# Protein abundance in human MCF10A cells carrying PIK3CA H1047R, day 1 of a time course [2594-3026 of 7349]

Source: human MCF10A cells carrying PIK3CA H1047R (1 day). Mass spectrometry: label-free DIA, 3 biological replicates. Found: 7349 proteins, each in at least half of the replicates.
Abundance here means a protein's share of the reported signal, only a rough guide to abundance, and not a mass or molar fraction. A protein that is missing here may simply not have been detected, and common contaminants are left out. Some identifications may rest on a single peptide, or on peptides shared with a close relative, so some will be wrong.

Symbol	Protein id	Protein	Abundance (ppm)
NOL9	Q5SY16	Polynucleotide 5'-hydroxyl-kinase NOL9	30
RAB27B	O00194	Ras-related protein Rab-27B	30
ATG9A	Q7Z3C6	Autophagy-related protein 9A	30
NFU1	Q9UMS0	NFU1 iron-sulfur cluster scaffold homolog, mitochondrial	30
SF3B6	Q9Y3B4	Splicing factor 3B subunit 6	30
ZNF593	O00488	Zinc finger protein 593	29
NOSIP	Q9Y314	Nitric oxide synthase-interacting protein	29
NKRF	O15226	NF-kappa-B-repressing factor	29
WASF2	Q9Y6W5	Actin-binding protein WASF2	29
WTAP	Q15007	Pre-mRNA-splicing regulator WTAP	29
RBM15	Q96T37	RNA-binding protein 15	29
COX6B1	P14854	Cytochrome c oxidase subunit 6B1	29
MRPL16	Q9NX20	Large ribosomal subunit protein uL16m	29
LRSAM1	Q6UWE0	E3 ubiquitin-protein ligase LRSAM1	29
LARS2	Q15031	Leucine--tRNA ligase, mitochondrial	29
EPS8L1	Q8TE68	Epidermal growth factor receptor kinase substrate 8-like protein 1	29
SNX4	O95219	Sorting nexin-4	29
CLASP2	E7ERI8	CLIP-associating protein 2	29
CHCHD2P9/CHCHD2	Q5T1J5	Putative coiled-coil-helix-coiled-coil-helix domain-containing protein CHCHD2P9, mitochondrial	29
CLASP1	F8WA11	CLIP-associating protein 1	29
MRPL23	Q16540	Large ribosomal subunit protein uL23m	29
IBA57	Q5T440	Iron-sulfur cluster assembly factor IBA57, mitochondrial	29
NBEAL2	Q6ZNJ1	Neurobeachin-like protein 2	29
TXLNG	Q9NUQ3	Gamma-taxilin	29
THOC1	Q96FV9	THO complex subunit 1	29
TANC1	Q9C0D5	Protein TANC1	29
ENDOG	Q14249	Endonuclease G, mitochondrial	29
NEMF	O60524	Ribosome quality control complex subunit NEMF	29
TACO1	Q9BSH4	Translational activator of cytochrome c oxidase 1	29
PAIP2	Q9BPZ3	Polyadenylate-binding protein-interacting protein 2	29
GID8	Q9NWU2	Glucose-induced degradation protein 8 homolog	29
RABGGTB	P53611	Geranylgeranyl transferase type-2 subunit beta	29
BTAF1	O14981	TATA-binding protein-associated factor 172	29
MPHOSPH10	O00566	U3 small nucleolar ribonucleoprotein protein MPP10	29
FAH	P16930	Fumarylacetoacetase	29
UFSP2	Q9NUQ7	Ufm1-specific protease 2	29
EXOSC2	Q13868	Exosome complex component RRP4	29
POFUT1	Q9H488	GDP-fucose protein O-fucosyltransferase 1	29
SLC44A2	Q8IWA5	Choline transporter-like protein 2	29
AUP1	Q9Y679	Lipid droplet-regulating VLDL assembly factor AUP1	29
VAMP8	Q9BV40	Vesicle-associated membrane protein 8	29
STK26	Q9P289	Serine/threonine-protein kinase 26	29
LSG1	Q9H089	Large subunit GTPase 1 homolog	29
SIPA1	Q96FS4	Signal-induced proliferation-associated protein 1	29
GLMN	Q92990	Glomulin	29
CSTF1	Q05048	Cleavage stimulation factor subunit 1	29
ARHGEF10	O15013	Rho guanine nucleotide exchange factor 10	29
MAGED2	Q9UNF1	Melanoma-associated antigen D2	29
UTP25	Q68CQ4	U3 small nucleolar RNA-associated protein 25 homolog	29
HSDL2	Q6YN16	Hydroxysteroid dehydrogenase-like protein 2	29
TSNAX	Q99598	Translin-associated protein X	29
NUP37	Q8NFH4	Nucleoporin Nup37	28
IDH3G	P51553	Isocitrate dehydrogenase [NAD] subunit gamma, mitochondrial	28
MRPL18	Q9H0U6	Large ribosomal subunit protein uL18m	28
IWS1	Q96ST2	Protein IWS1 homolog	28
XAB2	Q9HCS7	Pre-mRNA-splicing factor SYF1	28
AAAS	Q9NRG9	Aladin	28
SLX9	Q9NSI2	Ribosome biogenesis protein SLX9 homolog	28
RTKN	Q9BST9	Rhotekin	28
AFG2A	Q8NB90	ATPase family gene 2 protein homolog A	28
ZNF346	Q9UL40	Zinc finger protein 346	28
NT5C3B	Q969T7	7-methylguanosine phosphate-specific 5'-nucleotidase	28
ANKLE2	Q86XL3	Ankyrin repeat and LEM domain-containing protein 2	28
TRIP10	Q15642	Cdc42-interacting protein 4	28
GTPBP10	A4D1E9	GTP-binding protein 10	28
MRPL40	Q9NQ50	Large ribosomal subunit protein mL40	28
GATAD2A	Q86YP4	Transcriptional repressor p66-alpha	28
FLOT1	O75955	Flotillin-1	28
PDPK1	O15530	3-phosphoinositide-dependent protein kinase 1	28
OSBPL9	Q96SU4	Oxysterol-binding protein-related protein 9	28
UBFD1	O14562	Ubiquitin domain-containing protein UBFD1	28
WASL	O00401	Actin nucleation-promoting factor WASL	28
CLP1	Q92989	Polyribonucleotide 5'-hydroxyl-kinase Clp1	28
NUP43	Q8NFH3	Nucleoporin Nup43	28
PTRHD1	Q6GMV3	Putative peptidyl-tRNA hydrolase PTRHD1	28
THUMPD1	Q9NXG2	THUMP domain-containing protein 1	28
UEVLD	Q8IX04	Ubiquitin-conjugating enzyme E2 variant 3	28
NBAS	A2RRP1	NBAS subunit of NRZ tethering complex	28
TRIP4	Q15650	Activating signal cointegrator 1	28
POLR1G	O15446	DNA-directed RNA polymerase I subunit RPA34	28
ATL2	Q8NHH9	Atlastin-2	28
EXOSC6	Q5RKV6	Exosome complex component MTR3	28
DIDO1	Q9BTC0	Death-inducer obliterator 1	28
LANCL1	O43813	Glutathione S-transferase LANCL1	28
MSLN	Q13421	Mesothelin	28
RABIF	P47224	Guanine nucleotide exchange factor MSS4	28
ATP5MK	Q96IX5	ATP synthase F(0) complex subunit k, mitochondrial	28
TAP1	Q03518	Antigen peptide transporter 1	28
RPP30	P78346	Ribonuclease P protein subunit p30	28
AAK1	A0A096LP25	AP2-associated protein kinase 1	28
PRPS2	P11908	Ribose-phosphate pyrophosphokinase 2	28
GOLT1B	Q9Y3E0	Vesicle transport protein GOT1B	28
EML4	Q9HC35	Echinoderm microtubule-associated protein-like 4	28
APP	P05067	Amyloid-beta precursor protein	28
SDAD1	Q9NVU7	Protein SDA1 homolog	28
NUP188	Q5SRE5	Nucleoporin NUP188	28
MFF	Q9GZY8	Mitochondrial fission factor	28
SIL1	Q9H173	Nucleotide exchange factor SIL1	28
RAB11FIP5	A0A1B0GTL5	Rab11 family-interacting protein 5	28
ADNP	Q9H2P0	Activity-dependent neuroprotector homeobox protein	28
ERLIN1	O75477	Erlin-1	28
SELENOK	Q9Y6D0	Selenoprotein K	28
ARAP1	Q96P48	Arf-GAP with Rho-GAP domain, ANK repeat and PH domain-containing protein 1	28
ACTR10	Q9NZ32	Actin-related protein 10	28
FNBP1L	Q5T0N5	Formin-binding protein 1-like	27
POLR2C	P19387	DNA-directed RNA polymerase II subunit RPB3	27
AQR	O60306	RNA helicase aquarius	27
NVL	O15381	Nuclear valosin-containing protein-like	27
SPCS1	A0A5F9YFS9	Microsomal signal peptidase 12 kDa subunit	27
ATP6AP1	Q15904	V-type proton ATPase subunit S1	27
LIG3	P49916	DNA ligase 3	27
NUDCD2	Q8WVJ2	NudC domain-containing protein 2	27
SEPTIN10	Q9P0V9	Septin-10	27
LAMTOR3	Q9UHA4	Ragulator complex protein LAMTOR3	27
FOXK1	P85037	Forkhead box protein K1	27
INTS1	Q8N201	Integrator complex subunit 1	27
LGALS8	O00214	Galectin-8	27
CHMP2A	O43633	Charged multivesicular body protein 2a	27
PSMB8	P28062	Proteasome subunit beta type-8	27
LSM12	Q3MHD2	Protein LSM12	27
MRPL50	Q8N5N7	Large ribosomal subunit protein mL50	27
SLC25A10	Q9UBX3	Mitochondrial dicarboxylate carrier	27
RRP8	O43159	Ribosomal RNA-processing protein 8	27
TTC4	O95801	Tetratricopeptide repeat protein 4	27
WDR6	Q9NNW5	tRNA (34-2'-O)-methyltransferase regulator WDR6	27
DCUN1D1	Q96GG9	DCN1-like protein 1	27
PANK4	Q9NVE7	4'-phosphopantetheine phosphatase	27
MYCBP2	O75592	E3 ubiquitin-protein ligase MYCBP2	27
HIBADH	P31937	3-hydroxyisobutyrate dehydrogenase, mitochondrial	27
TUBB2A	Q13885	Tubulin beta-2A chain	27
PCBD2	Q9H0N5	Pterin-4-alpha-carbinolamine dehydratase 2	27
PPP1R18	Q6NYC8	Phostensin	27
PRKRA	O75569	Interferon-inducible double-stranded RNA-dependent protein kinase activator A	27
TRIM33	Q9UPN9	E3 ubiquitin-protein ligase TRIM33	27
ENY2	Q9NPA8	Transcription and mRNA export factor ENY2	27
MRPS18B	Q9Y676	Small ribosomal subunit protein mS40	27
S100P	P25815	Protein S100-P	27
GMPR2	Q9P2T1	GMP reductase 2	27
LRRFIP2	Q9Y608	Leucine-rich repeat flightless-interacting protein 2	27
PRRT2	A0A1B0GTE9	Proline-rich transmembrane protein 2	27
H1-1	Q02539	Histone H1.1	27
EMC3	Q9P0I2	ER membrane protein complex subunit 3	27
PPAN	Q9NQ55	Suppressor of SWI4 1 homolog	27
PPP2R1B	P30154	Serine/threonine-protein phosphatase 2A 65 kDa regulatory subunit A beta isoform	27
NCAPH	Q15003	Condensin complex subunit 2	26
AGO2	Q9UKV8	Protein argonaute-2	26
RPA3	P35244	Replication protein A 14 kDa subunit	26
GNG12	Q9UBI6	Guanine nucleotide-binding protein G(I)/G(S)/G(O) subunit gamma-12	26
RPRD1A	Q96P16	Regulation of nuclear pre-mRNA domain-containing protein 1A	26
SIKE1	Q9BRV8	Suppressor of IKBKE 1	26
INTS3	Q68E01	Integrator complex subunit 3	26
KANSL1	Q7Z3B3	KAT8 regulatory NSL complex subunit 1	26
THNSL1	Q8IYQ7	Threonine synthase-like 1	26
TRIM21	P19474	E3 ubiquitin-protein ligase TRIM21	26
RAB34	Q9BZG1	Ras-related protein Rab-34	26
PEF1	Q9UBV8	Peflin	26
COG3	Q96JB2	Conserved oligomeric Golgi complex subunit 3	26
UBE4A	Q14139	Ubiquitin conjugation factor E4 A	26
SCIN	Q9Y6U3	Scinderin	26
PDLIM2	Q96JY6	PDZ and LIM domain protein 2	26
TUBGCP3	Q96CW5	Gamma-tubulin complex component 3	26
BRAT1	Q6PJG6	Integrator complex assembly factor BRAT1	26
CCDC86	Q9H6F5	Coiled-coil domain-containing protein 86	26
PDCD4	Q53EL6	Programmed cell death protein 4	26
HTRA2	O43464	Serine protease HTRA2, mitochondrial	26
POLRMT	O00411	DNA-directed RNA polymerase, mitochondrial	26
DERA	Q9Y315	Deoxyribose-phosphate aldolase	26
LYPLAL1	Q5VWZ2	Lysophospholipase-like protein 1	26
SCAMP1	O15126	Secretory carrier-associated membrane protein 1	26
PPP1R10	Q96QC0	Serine/threonine-protein phosphatase 1 regulatory subunit 10	26
VPS18	Q9P253	Vacuolar protein sorting-associated protein 18 homolog	26
RPRD1B	Q9NQG5	Regulation of nuclear pre-mRNA domain-containing protein 1B	26
DTD1	Q8TEA8	D-aminoacyl-tRNA deacylase 1	26
MRPS25	P82663	Small ribosomal subunit protein mS25	26
BSPRY	Q5W0U4	B box and SPRY domain-containing protein	26
MRPS15	P82914	Small ribosomal subunit protein uS15m	26
GPHN	Q9NQX3	Gephyrin	26
CAVIN3	Q969G5	Caveolae-associated protein 3	26
MPZL1	O95297	Myelin protein zero-like protein 1	26
NFS1	Q9Y697	Cysteine desulfurase	26
WIPF2	Q8TF74	WAS/WASL-interacting protein family member 2	26
ADPRS	Q9NX46	ADP-ribosylhydrolase ARH3	26
MBNL2	Q5VZF2	Muscleblind-like protein 2	26
MT-ATP6	P00846	ATP synthase F(0) complex subunit a	26
PEX19	P40855	Peroxisomal biogenesis factor 19	26
MRI1	Q9BV20	Methylthioribose-1-phosphate isomerase	26
TRAPPC4	Q9Y296	Trafficking protein particle complex subunit 4	25
CTPS2	Q9NRF8	CTP synthase 2	25
JUNB	P17275	Transcription factor JunB	25
TBL1XR1	Q9BZK7	F-box-like/WD repeat-containing protein TBL1XR1	25
GTF3C5	Q9Y5Q8	General transcription factor 3C polypeptide 5	25
TRRAP	H0Y4W2	Transformation/transcription domain-associated protein	25
PRPSAP1	Q14558	Phosphoribosyl pyrophosphate synthase-associated protein 1	25
RBM10	P98175	RNA-binding protein 10	25
MRPL20	Q9BYC9	Large ribosomal subunit protein bL20m	25
URB1	O60287	Nucleolar pre-ribosomal-associated protein 1	25
GCDH	Q92947	Glutaryl-CoA dehydrogenase, mitochondrial	25
CDC42BPG	Q6DT37	Serine/threonine-protein kinase MRCK gamma	25
NHP2	Q9NX24	H/ACA ribonucleoprotein complex subunit 2	25
METTL3	Q86U44	N(6)-adenosine-methyltransferase catalytic subunit METTL3	25
RBM17	Q96I25	Splicing factor 45	25
MSMO1	Q15800	Methylsterol monooxygenase 1	25
PAK4	O96013	Serine/threonine-protein kinase PAK 4	25
MEPCE	Q7L2J0	7SK snRNA methylphosphate capping enzyme	25
NAV1	Q8NEY1	Neuron navigator 1	25
DHX37	Q8IY37	Probable ATP-dependent RNA helicase DHX37	25
PIK3R4	Q99570	Phosphoinositide 3-kinase regulatory subunit 4	25
GLRX	P35754	Glutaredoxin-1	25
NPTN	Q9Y639	Neuroplastin	25
PARVB	Q9HBI1	Beta-parvin	25
TBK1	Q9UHD2	Serine/threonine-protein kinase TBK1	25
KNOP1	Q1ED39	Lysine-rich nucleolar protein 1	25
PRKAA1	Q13131	5'-AMP-activated protein kinase catalytic subunit alpha-1	25
TMED4	Q7Z7H5	Transmembrane emp24 domain-containing protein 4	25
RTF1	Q92541	RNA polymerase-associated protein RTF1 homolog	25
KDM3B	Q7LBC6	Lysine-specific demethylase 3B	25
SCRN1	Q12765	Secernin-1	25
SEZ6L2	A0A087WYL5	Seizure 6-like protein 2	25
PTBP3	O95758	Polypyrimidine tract-binding protein 3	25
CZIB	Q9NWV4	CXXC motif containing zinc binding protein	25
EPHB4	P54760	Ephrin type-B receptor 4	25
UTP3	Q9NQZ2	Something about silencing protein 10	25
TPBG	Q13641	Trophoblast glycoprotein	25
CGN	Q9P2M7	Cingulin	25
UBA5	Q9GZZ9	Ubiquitin-like modifier-activating enzyme 5	25
TMF1	P82094	TATA element modulatory factor	25
DNMT3A	Q9Y6K1	DNA (cytosine-5)-methyltransferase 3A	25
CDC42BPA	Q5VT25	Serine/threonine-protein kinase MRCK alpha	25
TBCC	Q15814	Tubulin-specific chaperone C	25
ZNRD2	O60232	Protein ZNRD2	25
DIMT1	Q9UNQ2	Dimethyladenosine transferase	25
ARHGEF10L	Q9HCE6	Rho guanine nucleotide exchange factor 10-like protein	25
MYL1/MYL3	P05976	Myosin light chain 1/3, skeletal muscle isoform	25
MICAL3	Q7RTP6	[F-actin]-monooxygenase MICAL3	25
TBC1D15	Q8TC07	TBC1 domain family member 15	25
FAT1	Q14517	Protocadherin Fat 1	25
MAK16	Q9BXY0	Protein MAK16 homolog	25
PNO1	Q9NRX1	RNA-binding protein PNO1	25
CUX1	A0A2R8Y852	Homeobox protein cut-like	25
GALNT6	Q8NCL4	Polypeptide N-acetylgalactosaminyltransferase 6	25
CPSF2	Q9P2I0	Cleavage and polyadenylation specificity factor subunit 2	25
WDR26	A0A499FIZ0	WD repeat-containing protein 26	24
MCRIP2	Q9BUT9	MAPK regulated corepressor interacting protein 2	24
ABCB7	O75027	Iron-sulfur clusters transporter ABCB7, mitochondrial	24
MRPS16	Q9Y3D3	Small ribosomal subunit protein bS16m	24
RTN3	O95197	Reticulon-3	24
POLE	Q07864	DNA polymerase epsilon catalytic subunit A	24
ERBB2	P04626	Receptor tyrosine-protein kinase erbB-2	24
GEMIN6	Q8WXD5	Gem-associated protein 6	24
ATP6V1D	Q9Y5K8	V-type proton ATPase subunit D	24
TMEM205	Q6UW68	Transmembrane protein 205	24
TCAF1	Q9Y4C2	TRPM8 channel-associated factor 1	24
FIP1L1	Q6UN15	Pre-mRNA 3'-end-processing factor FIP1	24
NECAP1	Q8NC96	Adaptin ear-binding coat-associated protein 1	24
DOCK1	Q14185	Dedicator of cytokinesis protein 1	24
FPGS	Q05932	Folylpolyglutamate synthase, mitochondrial	24
BCAS2	O75934	Pre-mRNA-splicing factor SPF27	24
CEPT1	Q9Y6K0	Choline/ethanolaminephosphotransferase 1	24
PRXL2A	Q9BRX8	Peroxiredoxin-like 2A	24
RBM42	Q9BTD8	RNA-binding protein 42	24
LNPK	Q9C0E8	Endoplasmic reticulum junction formation protein lunapark	24
MRPL14	Q6P1L8	Large ribosomal subunit protein uL14m	24
DCK	P27707	Deoxycytidine kinase	24
PIK3C3	Q8NEB9	Phosphatidylinositol 3-kinase catalytic subunit type 3	24
RNF20	Q5VTR2	E3 ubiquitin-protein ligase BRE1A	24
ATP5F1E/ATP5F1EP2	P56381	ATP synthase F(1) complex subunit epsilon, mitochondrial	24
RPE	Q96AT9	Ribulose-phosphate 3-epimerase	24
ACSS2	Q9NR19	Acetyl-coenzyme A synthetase, cytoplasmic	24
ARF5	P84085	ADP-ribosylation factor 5	24
PARVA	Q9NVD7	Alpha-parvin	24
RBM12B	Q8IXT5	RNA-binding protein 12B	24
EDC3	Q96F86	Enhancer of mRNA-decapping protein 3	24
NDUFB5	O43674	NADH dehydrogenase [ubiquinone] 1 beta subcomplex subunit 5, mitochondrial	24
NUDT16L1	Q9BRJ7	Tudor-interacting repair regulator protein	24
TTC23	Q5W5X9	Tetratricopeptide repeat protein 23	24
GOLIM4	O00461	Golgi integral membrane protein 4	24
KRR1	Q13601	KRR1 small subunit processome component homolog	24
SAMHD1	Q9Y3Z3	Deoxynucleoside triphosphate triphosphohydrolase SAMHD1	24
TARS2	Q9BW92	Threonine--tRNA ligase, mitochondrial	24
MTMR6	Q9Y217	Phosphatidylinositol-3,5-bisphosphate 3-phosphatase MTMR6	24
SFRP1	Q8N474	Secreted frizzled-related protein 1	24
PPP3R1	P63098	Calcineurin subunit B type 1	24
MAD1L1	Q9Y6D9	Mitotic spindle assembly checkpoint protein MAD1	24
MRPL58	Q14197	Large ribosomal subunit protein mL62	24
GALNT1	Q10472	Polypeptide N-acetylgalactosaminyltransferase 1	24
UTP6	Q9NYH9	U3 small nucleolar RNA-associated protein 6 homolog	24
PBRM1	Q86U86	Protein polybromo-1	24
IPO8	O15397	Importin-8	24
EPN1	Q9Y6I3	Epsin-1	24
NDUFA11	Q86Y39	NADH dehydrogenase [ubiquinone] 1 alpha subcomplex subunit 11	24
ABR	Q12979	Active breakpoint cluster region-related protein	24
CBL	P22681	E3 ubiquitin-protein ligase CBL	23
NCDN	Q9UBB6	Neurochondrin	23
RFC4	P35249	Replication factor C subunit 4	23
GOSR2	O14653	Golgi SNAP receptor complex member 2	23
POLR1E	Q9GZS1	DNA-directed RNA polymerase I subunit RPA49	23
MON2	Q7Z3U7	Protein MON2 homolog	23
ILKAP	Q9H0C8	Integrin-linked kinase-associated serine/threonine phosphatase 2C	23
LYN	P07948	Tyrosine-protein kinase Lyn	23
SAP130	Q9H0E3	Histone deacetylase complex subunit SAP130	23
FBP1	P09467	Fructose-1,6-bisphosphatase 1	23
SLAIN2	Q9P270	SLAIN motif-containing protein 2	23
RRP7A	Q9Y3A4	Ribosomal RNA-processing protein 7 homolog A	23
STRN4	Q9NRL3	Striatin-4	23
UNG	P13051	Uracil-DNA glycosylase	23
ESRP1	Q6NXG1	Epithelial splicing regulatory protein 1	23
NDUFS7	O75251	NADH dehydrogenase [ubiquinone] iron-sulfur protein 7, mitochondrial	23
TOR1A	O14656	Torsin-1A	23
SDC1	P18827	Syndecan-1	23
THOC6	Q86W42	THO complex subunit 6	23
HDDC2	Q7Z4H3	5'-deoxynucleotidase HDDC2	23
GRK2	P25098	Beta-adrenergic receptor kinase 1	23
MSTO1	Q9BUK6	Protein misato homolog 1	23
SURF6	O75683	Surfeit locus protein 6	23
WDR46	O15213	WD repeat-containing protein 46	23
MIA2	Q96PC5	Melanoma inhibitory activity protein 2	23
LRRC8A	Q8IWT6	Volume-regulated anion channel subunit LRRC8A	23
PACS1	Q6VY07	Phosphofurin acidic cluster sorting protein 1	23
DECR2	Q9NUI1	Peroxisomal 2,4-dienoyl-CoA reductase [(3E)-enoyl-CoA-producing]	23
DYNLL2	Q96FJ2	Dynein light chain 2, cytoplasmic	23
NIPSNAP3A	Q9UFN0	Protein NipSnap homolog 3A	23
GPX8	Q8TED1	Probable glutathione peroxidase 8	23
MFSD10	Q14728	Major facilitator superfamily domain-containing protein 10	23
EXOC8	Q8IYI6	Exocyst complex component 8	23
DUSP3	P51452	Dual specificity protein phosphatase 3	23
KIF2C	Q99661	Kinesin-like protein KIF2C	23
ABHD16A	O95870	Phosphatidylserine lipase ABHD16A	23
DCBLD2	Q96PD2	Discoidin, CUB and LCCL domain-containing protein 2	23
POLR3A	O14802	DNA-directed RNA polymerase III subunit RPC1	23
IMP3	Q9NV31	U3 small nucleolar ribonucleoprotein protein IMP3	23
TFB1M	Q8WVM0	Dimethyladenosine transferase 1, mitochondrial	23
PROCR	Q9UNN8	Endothelial protein C receptor	23
CEP131	Q9UPN4	Centrosomal protein of 131 kDa	23
DYNLT1	P63172	Dynein light chain Tctex-type 1	23
BPNT2	Q9NX62	Golgi-resident adenosine 3',5'-bisphosphate 3'-phosphatase	23
XPO4	F2Z2X4	Exportin-4	23
GNPAT	O15228	Dihydroxyacetone phosphate acyltransferase	23
TAB1	Q15750	TGF-beta-activated kinase 1 and MAP3K7-binding protein 1	23
TP53BP1	Q12888	TP53-binding protein 1	23
TBC1D4	O60343	TBC1 domain family member 4	23
EXOSC4	Q9NPD3	Exosome complex component RRP41	23
TOR3A	Q9H497	Torsin-3A	23
NME3	Q13232	Nucleoside diphosphate kinase 3	23
SNX9	Q9Y5X1	Sorting nexin-9	23
MZT2B	Q6NZ67	Mitotic-spindle organizing protein 2B	23
SETD7	Q8WTS6	Histone-lysine N-methyltransferase SETD7	23
HAX1	O00165	HCLS1-associated protein X-1	23
RNF40	O75150	E3 ubiquitin-protein ligase BRE1B	23
CLTA	P09496	Clathrin light chain A	22
MYO5C	Q9NQX4	Unconventional myosin-Vc	22
ACOT11	Q8WXI4	Acyl-coenzyme A thioesterase 11	22
PIH1D1	Q9NWS0	PIH1 domain-containing protein 1	22
FXR2	P51116	RNA-binding protein FXR2	22
SARS2	Q9NP81	Serine--tRNA ligase, mitochondrial	22
HEATR3	Q7Z4Q2	HEAT repeat-containing protein 3	22
ARL2	P36404	ADP-ribosylation factor-like protein 2	22
TBC1D30	Q9Y2I9	TBC1 domain family member 30	22
RAB5B	P61020	Ras-related protein Rab-5B	22
VPS33A	Q96AX1	Vacuolar protein sorting-associated protein 33A	22
B4GALT1	P15291	Beta-1,4-galactosyltransferase 1	22
AFG2B	Q9BVQ7	ATPase family gene 2 protein homolog B	22
LEMD2	Q8NC56	LEM domain-containing protein 2	22
MAPK13	O15264	Mitogen-activated protein kinase 13	22
AHCYL1	O43865	S-adenosylhomocysteine hydrolase-like protein 1	22
TATDN1	Q6P1N9	Deoxyribonuclease TATDN1	22
ECSIT	Q9BQ95	Evolutionarily conserved signaling intermediate in Toll pathway, mitochondrial	22
L2HGDH	Q9H9P8	L-2-hydroxyglutarate dehydrogenase, mitochondrial	22
VPS53	Q5VIR6	Vacuolar protein sorting-associated protein 53 homolog	22
UTP11	Q9Y3A2	Probable U3 small nucleolar RNA-associated protein 11	22
QKI	Q96PU8	KH domain-containing RNA-binding protein QKI	22
NEDD4	P46934	E3 ubiquitin-protein ligase NEDD4	22
H2AC21	Q8IUE6	Histone H2A type 2-B	22
JMJD6	Q6NYC1	Bifunctional arginine demethylase and lysyl-hydroxylase JMJD6	22
PPM1F	P49593	Protein phosphatase 1F	22
RPAP1	Q9BWH6	RNA polymerase II-associated protein 1	22
IMP4	Q96G21	U3 small nucleolar ribonucleoprotein protein IMP4	22
MINK1	Q8N4C8	Misshapen-like kinase 1	22
RAB38	P57729	Ras-related protein Rab-38	22
MLX	Q9UH92	Max-like protein X	22
RPIA	P49247	Ribose-5-phosphate isomerase	22
KRAS	P01116	GTPase KRas	22
POLDIP3	Q9BY77	Polymerase delta-interacting protein 3	22
RAB11FIP1	Q6WKZ4	Rab11 family-interacting protein 1	22
KATNA1	O75449	Katanin p60 ATPase-containing subunit A1	22
PRRC2B	Q5JSZ5	Protein PRRC2B	22
TRIOBP	Q9H2D6	TRIO and F-actin-binding protein	22
SOAT1	P35610	Sterol O-acyltransferase 1	22
GHITM	Q9H3K2	Growth hormone-inducible transmembrane protein	22
INPP5F	Q9Y2H2	Phosphatidylinositide phosphatase SAC2	22
ARFIP2	P53365	Arfaptin-2	22
HAGH	Q16775	Hydroxyacylglutathione hydrolase, mitochondrial	22
UBE2H	P62256	Ubiquitin-conjugating enzyme E2 H	22
GFPT2	O94808	Glutamine--fructose-6-phosphate aminotransferase [isomerizing] 2	22
STEAP3	Q658P3	Metalloreductase STEAP3	22
ANAPC1	Q9H1A4	Anaphase-promoting complex subunit 1	22
NCOR2	Q9Y618	Nuclear receptor corepressor 2	22
DUSP12	Q9UNI6	Dual specificity protein phosphatase 12	22
LRRC8E	Q6NSJ5	Volume-regulated anion channel subunit LRRC8E	22
TSPYL1	Q9H0U9	Testis-specific Y-encoded-like protein 1	22
SNRPC	P09234	U1 small nuclear ribonucleoprotein C	22
DYNLL1	P63167	Dynein light chain 1, cytoplasmic	22
BCKDHA	P12694	2-oxoisovalerate dehydrogenase subunit alpha, mitochondrial	22
CPPED1	Q9BRF8	Serine/threonine-protein phosphatase CPPED1	22
SPART	Q8N0X7	Spartin	22
EEFSEC	P57772	Selenocysteine-specific elongation factor	22
MICAL1	Q8TDZ2	[F-actin]-monooxygenase MICAL1	22
SLC30A7	Q8NEW0	Zinc transporter 7	22
ATP5MJ	P56378	ATP synthase F(0) complex subunit j, mitochondrial	22
ST14	Q9Y5Y6	Suppressor of tumorigenicity 14 protein	22
ZFYVE16	Q7Z3T8	Zinc finger FYVE domain-containing protein 16	21
CLIP2	Q9UDT6	CAP-Gly domain-containing linker protein 2	21
DRAP1	Q14919	Dr1-associated corepressor	21
WRNIP1	Q96S55	ATPase WRNIP1	21
AKR1C3	P42330	Aldo-keto reductase family 1 member C3	21
RBM47	A0AV96	RNA-binding protein 47	21
GNAS	P63092	Guanine nucleotide-binding protein G(s) subunit alpha isoforms short	21
FN3KRP	Q9HA64	Ketosamine-3-kinase	21
GGCX	P38435	Vitamin K-dependent gamma-carboxylase	21
AKR1B10	O60218	Aldo-keto reductase family 1 member B10	21
FAHD1	Q6P587	Oxaloacetate tautomerase FAHD1, mitochondrial	21
EMC4	Q5J8M3	ER membrane protein complex subunit 4	21
APPL1	Q9UKG1	DCC-interacting protein 13-alpha	21
GLYR1	Q49A26	Cytokine-like nuclear factor N-PAC	21
ABCC3	O15438	ATP-binding cassette sub-family C member 3	21
NIF3L1	Q9GZT8	NIF3-like protein 1	21
NXN	Q6DKJ4	Nucleoredoxin	21
NT5DC2	Q9H857	5'-nucleotidase domain-containing protein 2	21
AKT1S1	Q96B36	Proline-rich AKT1 substrate 1	21
NSA2	O95478	Ribosome biogenesis protein NSA2 homolog	21
STAP2	Q9UGK3	Signal-transducing adaptor protein 2	21
COX17	Q14061	Cytochrome c oxidase copper chaperone	21
APOL2	Q9BQE5	Apolipoprotein L2	21
CWF19L1	Q69YN2	CWF19-like protein 1	21